RpS12 (Small ribosomal subunit protein eS12) in Drosophila melanogaster

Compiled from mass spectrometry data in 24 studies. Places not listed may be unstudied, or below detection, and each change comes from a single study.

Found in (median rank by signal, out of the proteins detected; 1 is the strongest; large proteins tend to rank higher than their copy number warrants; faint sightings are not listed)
* embryo [#45 of 1600 (1 study)]
* prepupa [#320 of 6900 (1 study)]
* whole body [#250 of 3100 (3 studies, 140 to 330)]
* testis [#380 of 5700 (1 study)]
* flight muscle [#350 of 2200 (1 study)]
* head [#560 of 4600 (4 studies, 400 to 1600)]
* S2 cells (Drosophila melanogaster with Cricket paralysis virus) [#300 of 1400 (1 study)]
* male accessory gland [#320 of 1500 (1 study)]
* S2 cells [#310 of 1400 (1 study)]
* larva [#620 of 5100 (2 studies, 94 to 1100)]
* trachea [#250 of 700 (1 study)]
* midgut [#400 of 1400 (3 studies, 140 to 450)]
* preblastoderm embryo extract [#540 of 2500 (1 study)]
* S2R+ cells [#840 of 4200 (1 study)]
* female reproductive tract [#560 of 1700 (1 study)]

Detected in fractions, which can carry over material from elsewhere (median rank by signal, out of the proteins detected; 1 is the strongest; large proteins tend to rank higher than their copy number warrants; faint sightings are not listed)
* embryo, nucleus [#47 of 3600 (1 study)]
* S2 cells, lipid droplets [#60 of 4100 (1 study)]
* L2-4 cells, cytoplasm [#140 of 3300 (1 study)]
* L2-4 cells, membranes [#180 of 3900 (1 study)]
* L2-4 cells, chromatin [#190 of 3400 (1 study)]
* L2-4 cells, soluble nuclear extract [#200 of 3800 (1 study)]
* Kc167 cells, nucleus [#230 of 3600 (1 study)]
* brain, mitochondria [#320 of 2000 (1 study)]

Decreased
* dissected guts of adult male Drosophila melanogaster | P. entomophila infection (6 h) vs uninfected | 1.7x (n=5)
* Drosophila S2R+ cells | Fl(2)d knockdown vs lacZ control knockdown | 2.4x (n=4)